**CPN10 (10 kDa chaperonin, mitochondrial) in Arabidopsis thaliana**

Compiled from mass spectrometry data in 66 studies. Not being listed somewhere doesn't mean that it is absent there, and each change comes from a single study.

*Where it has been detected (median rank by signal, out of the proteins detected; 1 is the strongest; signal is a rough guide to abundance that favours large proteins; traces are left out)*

- cell suspension culture [no. 30 of 4800 (1 study)]
- cultured cells [no. 54 of 3500 (3 studies, 4 to 67)]
- embryo [no. 86 of 1900 (1 study)]
- leaf trichomes [no. 110 of 940 (1 study)]
- mature pollen [no. 310 of 3700 (1 study)]
- whole plant [no. 450 of 4600 (5 studies, 200 to 1100)]
- root [no. 650 of 5700 (6 studies, 200 to 2400)]
- seedling [no. 530 of 3800 (19 studies, middle half 350 to 930)]
- shoot [no. 660 of 4400 (5 studies, 240 to 2000)]
- rosette [no. 680 of 3800 (3 studies, 630 to 1000)]
- dry seed [no. 700 of 2800 (1 study)]
- leaf [no. 780 of 2500 (15 studies, middle half 430 to 1100)]
- seed [no. 1300 of 4600 (2 studies, 610 to 2000)]
- seedling (Arabidopsis thaliana with Actinacidiphila cocklensis) [no. 1400 of 2400 (1 study)]
- seedling (Arabidopsis thaliana with Actinacidiphila bryophytorum) [no. 1600 of 2400 (1 study)]
- leaf epidermis (Arabidopsis thaliana with Fusarium graminearum) [no. 2300 of 3600 (1 study)]
- leaf epidermis [no. 2500 of 3700 (1 study)]

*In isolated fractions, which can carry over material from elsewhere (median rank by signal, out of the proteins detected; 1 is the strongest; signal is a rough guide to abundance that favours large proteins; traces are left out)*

- germinating seed, heat-stable proteome [no. 45 of 490 (1 study)]
- seedling, heat-stable proteome [no. 60 of 650 (1 study)]
- hypocotyl, cytosol [no. 230 of 2900 (1 study)]
- pollen, mitochondria [no. 150 of 880 (1 study)]
- hypocotyl, membranes [no. 200 of 910 (1 study)]
- cell suspension culture, soluble fraction [no. 580 of 6000 (1 study)]
- chloroplasts [no. 620 of 3700 (1 study)]
- shoot, thylakoids [no. 700 of 2600 (1 study)]
- seed, monosomes [no. 1100 of 6300 (1 study)]

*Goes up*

- 26 h vs 6 h after imbibition [seeds of Arabidopsis thaliana Col-0]: 1.9x (n=3)
- 48 h vs 26 h after imbibition [seeds of Arabidopsis thaliana Col-0]: 2.1x (n=3)
- 72 h vs 48 h after imbibition [seeds of Arabidopsis thaliana Col-0]: 1.5x (n=3)
- imbibed (48 h) vs after-ripened seeds, monosomal fraction [seeds of Arabidopsis thaliana accession Cvi-0]: 2.1x (n=3)
- gun1-101 clpc1 double mutant (20 days) vs wild type (11 days) [seedlings of Arabidopsis thaliana Col-0]: 1.7x (n=3)
- 150 mM NaCl for 2 days vs untreated, in Col-0 [seedlings of Arabidopsis thaliana Col-0]: 4.2x (n=3)
- lincomycin vs untreated, in Col-0 [6-day-old Arabidopsis thaliana Col-0 seedlings]: 1.6x (n=3)
- lon1-1 mutant vs wild type Col-0 [8-day-old dark-grown seedlings of Arabidopsis thaliana]: 1.8x (n=3)

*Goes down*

- cold (5 °C, 7 days) in the dark vs 20 °C at standard light, both with dexamethasone [leaves of hydroponically grown Arabidopsis thaliana plants carrying dexamethasone-inducible Agrobacterium ipt (DEX:IPT)]: 5.2x
- 24 h white light vs 0 h (etiolated) [whole seedlings of Arabidopsis thaliana Col-0 grown 3 days in the dark]: 1.5x (n=3)
- 48 h white light vs 0 h (etiolated) [whole seedlings of Arabidopsis thaliana Col-0 grown 3 days in the dark]: 2.1x (n=3)
- 72 h white light vs 0 h (etiolated) [whole seedlings of Arabidopsis thaliana Col-0 grown 3 days in the dark]: 2x (n=3)
- 96 h white light vs 0 h (etiolated) [whole seedlings of Arabidopsis thaliana Col-0 grown 3 days in the dark]: 2x (n=3)
- bpg2 mutant with heterozygous uS10c deletion vs wild type [3-day-old Arabidopsis thaliana seedlings]: 1.8x (n=3)

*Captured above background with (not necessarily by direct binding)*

- IMTACT affinity-purified vs crude mitochondrial fraction, flower buds [mitochondria from flower buds of Arabidopsis thaliana expressing the IMTACT construct]: 3.4x (n=4)
- MTF BirA mitochondrial pull-down vs wild-type control pull-down [streptavidin pull-downs of mitochondria from Arabidopsis thaliana root cell cultures]: 3.3x (n=3)
- mRACE pull-down of MTF-labelled mitochondria vs wild-type negative control, root cultures [mRACE affinity purifications from Arabidopsis thaliana root cultures]: 3.6x (n=3)
- mRACE pull-down of MTF-labelled mitochondria vs wild-type negative control, seedlings [mRACE affinity purifications from seedlings of Arabidopsis thaliana]: 2.7x (n=4)